## sar-1 (Small COPII coat GTPase SAR1), Caenorhabditis elegans

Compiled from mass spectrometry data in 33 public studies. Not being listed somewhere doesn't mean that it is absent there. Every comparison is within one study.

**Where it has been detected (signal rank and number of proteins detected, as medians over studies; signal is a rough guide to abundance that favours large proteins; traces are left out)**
- embryo  #390 of 1900 (1 study)
- whole body  #700 of 5100 (9 studies, middle half 540 to 990)
- larva  #650 of 3300 (1 study)
- dauer larva  #720 of 3100 (1 study)
- L4 larva  #850 of 3800 (2 studies, 550 to 1200)
- whole animal  #920 of 4300 (5 studies, 150 to 2300)
- intestine  #750 of 2100 (1 study)
- adult worm  #770 of 2100 (1 study)
- gravid adult  #1000 of 3400 (1 study)
- whole organism  #1200 of 4100 (6 studies, 720 to 2000)
- gonad  #960 of 2500 (1 study)
- young adult  #1600 of 4900 (3 studies, 420 to 2800)
- whole worm  #930 of 1400 (1 study)

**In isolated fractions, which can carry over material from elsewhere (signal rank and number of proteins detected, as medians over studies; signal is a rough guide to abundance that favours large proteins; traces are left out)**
- whole animal, insoluble fraction  #640 of 3900 (1 study)
- L4 larva, mitochondria  #1100 of 5900 (1 study)
- whole-animal lysate, soluble fraction  #960 of 4000 (1 study)

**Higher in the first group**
- mobility class C vs mobility class B, in single whole aged Caenorhabditis elegans worms: 1.5-fold (n=10)
- added Sip1 vs no added chaperone, in insoluble fraction of lysate from non-synchronized hsp-17 deletion Caenorhabditis elegans heated at 37 °C: 3.7-fold (n=4)

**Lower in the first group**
- adult day 10 vs adult day 1, in single whole adult Caenorhabditis elegans worms: 1.6-fold (n=10)
- day 6 vs day 0, wild type, in insoluble protein aggregates from Caenorhabditis elegans: 1.7-fold (n=3)
- added Sip1 vs no added chaperone, in soluble fraction of lysate from non-synchronized hsp-17 deletion Caenorhabditis elegans heated at 37 °C: 1.6-fold (n=4)
- day 5 vs day 1 of adulthood, wild type, in whole adult C. elegans worms: 1.8-fold (n=4)
- day 15 vs day 1 of adulthood, wild type, in whole adult C. elegans worms: 1.6-fold (n=4)

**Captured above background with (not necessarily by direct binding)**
- ENDU-2::EGFP pull-down vs control pull-down, in anti-GFP immunoprecipitates from Caenorhabditis elegans animals: quantified only in ENDU-2 IP (n=2)

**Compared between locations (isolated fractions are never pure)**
- gonad vs intestine, single-worm tissue, in Caenorhabditis elegans: 1.7-fold lower (n=6)
- gonad vs intestine, tissue pooled from five worms, in Caenorhabditis elegans: 2.3-fold lower (n=4)
- gonad vs intestine, in Caenorhabditis elegans: 4.2-fold lower (n=3)